**dtmk-1, Thymidylate kinase, Caenorhabditis elegans**

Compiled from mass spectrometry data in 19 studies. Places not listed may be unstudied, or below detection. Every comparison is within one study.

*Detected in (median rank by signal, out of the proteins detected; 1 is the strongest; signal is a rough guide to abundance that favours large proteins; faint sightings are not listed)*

larva | no. 900 of 3300 (1 study)
L4 larva | no. 1400 of 6000 (1 study)
whole animal | no. 1300 of 5200 (2 studies, 990 to 1600)
embryo | no. 880 of 1900 (1 study)
young adult | no. 1700 of 5200 (2 studies, 1500 to 1800)
whole organism | no. 1600 of 4100 (6 studies, 910 to 2700)
dauer larva | no. 1600 of 3100 (1 study)
whole body | no. 2200 of 5200 (6 studies, 750 to 2900)

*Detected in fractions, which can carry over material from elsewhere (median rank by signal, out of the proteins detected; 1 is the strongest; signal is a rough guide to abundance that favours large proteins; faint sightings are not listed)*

L4 larva, mitochondria | no. 1400 of 5900 (1 study)

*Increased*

L3 larvae (exiting dauer) vs dauer larvae, in whole daf-2(e1370) mutant Caenorhabditis elegans larvae: 3.7× (n=3)

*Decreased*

5-Ph-IAA-AM (SNA-3 degron depletion) vs DMSO, in embryo extracts of C. elegans expressing GFP-tagged SNA-2 and auxin-degron-tagged SNA-3: 1.9× (n=2)
day 15 vs day 1 of adulthood, wild type, in whole adult C. elegans worms: 2.1× (n=4)
cisplatin (300 ug/ml, 6 h) vs untreated, in 1-day-old adult Caenorhabditis elegans wild-type worms: 1.4× (n=4)
cisplatin (300 ug/ml, 6 h) vs untreated, in sek-1 mutants, in 1-day-old adult Caenorhabditis elegans sek-1 mutant worms: 1.4× (n=4)

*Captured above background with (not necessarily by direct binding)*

DAF-16::TurboID pull-down vs control line pull-down, wild-type background, in streptavidin pull-downs of biotinylated proteins from whole Caenorhabditis elegans animals: quantified only in DAF-16 wild type (n=3)